Title: GAST Gastrin in Homo sapiens

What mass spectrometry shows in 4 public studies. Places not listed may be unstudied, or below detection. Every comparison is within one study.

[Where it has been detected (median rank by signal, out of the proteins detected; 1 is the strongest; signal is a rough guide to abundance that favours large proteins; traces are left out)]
K cells: rank 3 of 23 (1 study)
stem cell-derived islets: rank 320 of 4700 (1 study)
pancreatic neuroendocrine neoplasm: rank 2400 of 7000 (1 study)

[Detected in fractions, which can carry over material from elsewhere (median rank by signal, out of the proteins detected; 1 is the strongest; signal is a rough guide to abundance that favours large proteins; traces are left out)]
iPSC-derived cardiomyocytes, culture medium: rank 370 of 1500 (1 study)